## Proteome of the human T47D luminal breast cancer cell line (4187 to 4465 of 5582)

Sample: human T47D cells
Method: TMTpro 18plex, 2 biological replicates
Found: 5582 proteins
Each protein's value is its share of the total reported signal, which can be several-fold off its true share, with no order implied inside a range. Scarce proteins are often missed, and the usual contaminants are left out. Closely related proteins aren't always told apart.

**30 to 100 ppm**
ABHD12
ABI1
ACBD6
ACSS3
ACTBL2
ADD1
AFF4
AGO1
AGPAT3
AGRN
AHCYL2
AKT2
ALDH5A1
ALG11
ALG13
ANO6
APIP
APLP2
APOBEC3B
APPL1
ARHGAP27
ARID4A
ARL6IP1
ARL6IP5
ARPP19
ARVCF
ASDURF
ATG101
ATP6V1G1
ATP7A
BABAM1
BEND3
BLTP1
BNIP2
BRCA1
BRD9
BSDC1
BSG
C2orf49
C6orf89
C7orf25
C9orf72
CALCOCO2
CCNA2
CCNB2
CD46
CDC34
CDK6
CDK8
CDR2L
CENPC
CGGBP1
CHCHD3
CHKA
CLCN7
CLIP2
CLP1
CNKSR1
CNNM3
CNOT2
COA1
CTH
CTSB
CTTNBP2NL
CUTC
CXorf38
DAXX
DCAF10
DCAF8
DENND6A
DGKA
DNA2
DNAJC17
DNAJC21
DTWD1
ECHDC1
EDEM3
EDRF1
ELMO2
EMC3
EMC8
ENPP1
EPB41
EPHB2
ESRP2
ETHE1
EXTL2
FAM177A1
FAM83A
FAM89B
FAM98C
FAS
FBXL20
FBXO28
FBXO30
FEM1B
FMR1
FOXP1
FSAF1
GALNS
GALNT6
GGA1
GGT7
GMEB1
GOSR1
GPAT4
GSTM4
GTF2A1
GTF2B
H2AC20
HAUS5
HIRA
HIRIP3
HPS5
HTRA2
ICA1
ITFG1
ITGB5
KIAA1671
KIAA2013
L2HGDH
LDLR
LENG8
LMAN2L
LMO7
LRP1
MACC1
MACROD1
MAD1L1
MADD
MAEA
MAP3K20
MAPKAP1
MARCKSL1
MARS2
MB
MED29
MIB1
MICAL1
MLST8
MORF4L2
MPV17
MPV17L2
MRFAP1
MRGBP
MRPL16
MRPL40
MRPL43
MRPS24
MYO9A
NANP
NDE1
NDUFA12
NDUFB6
NECTIN2
NEDD8
NGDN
NOP53
NPAT
NQO2
NR2F6
NRM
NSMAF
NSMCE3
NSRP1
NT5C3B
NXN
OCIAD2
P3H1
PANK2
PBX1
PCED1B
PEX5
PFDN4
PFN2
PGGT1B
PHRF1
PIP4K2A
PLA2G4A
PLCD3
PLXNA1
PMM1
POLG2
POLR2D
POLR2M
PPIL2
PPP1R13B
PPP4R3B
PRKCA
PSMB9
PTAR1
PTPN13
PTRH1
PYCARD
RAB11B
RABAC1
RAD18
RASSF7
RB1CC1
RBBP9
RBM23
RBM5
RFT1
RHOA
RNF169
RPE
RPS6KA3
RSL24D1
RSRC2
RTL8C
RTN4IP1
S100A10
SCD
SCRN2
SCRN3
SETD1A
SIPA1
SLC25A21
SLC25A30
SLC25A4
SLC27A3
SLC49A4
SMAD2
SMPD1
SMYD2
SNF8
SNIP1
SNX13
SP100
SPTY2D1
SQSTM1
SRSF10
SRXN1
STAMBPL1
STK26
STRN3
STXBP4
SUMO1
SUOX
TARBP2
TARDBP
TBC1D14
TBC1D17
TCAF2
TCIRG1
TDG
TGFBRAP1
TM9SF1
TMEM131
TMEM167A
TMEM30A
TMLHE
TOP3A
TOP3B
TPCN1
TRA2A
TRAPPC2L
TRIM21
TRIM26
TRMT13
TRMT2A
TSC22D4
TSEN54
TSPAN15
TSR3
TTC13
TUBGCP5
TUT1
TYMS
UBE2Q1
UCKL1
UHRF2
USP25
WDR70
WDR77
ZC2HC1A
ZDHHC21
ZFX
ZHX1